A0A131Y8P5 Uncharacterized protein in Ixodes ricinus

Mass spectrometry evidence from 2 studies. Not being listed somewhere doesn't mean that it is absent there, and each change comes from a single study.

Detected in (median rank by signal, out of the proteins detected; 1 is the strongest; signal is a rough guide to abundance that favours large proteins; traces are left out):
* midgut — #440 of 940 (2 studies, 380 to 500)

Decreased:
* two days of feeding vs unfed, in midgut of Ixodes ricinus nymphs: quantified only in unfed (n=3)
* 6 days after detachment vs unfed, in midgut of adult female Ixodes ricinus ticks: 2x (n=3)